## Oryctolagus cuniculus RAB7A Ras-related protein Rab-7a [O97572]

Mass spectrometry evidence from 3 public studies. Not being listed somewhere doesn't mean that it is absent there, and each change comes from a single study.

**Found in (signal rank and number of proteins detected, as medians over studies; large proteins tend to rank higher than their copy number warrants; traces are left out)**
heart left ventricle  rank 750 of 4300 (1 study)
seminal plasma  rank 260 of 460 (1 study)
liver (Oryctolagus cuniculus with Rabbit haemorrhagic disease virus)  rank 720 of 1200 (1 study)
liver  rank 760 of 1100 (1 study)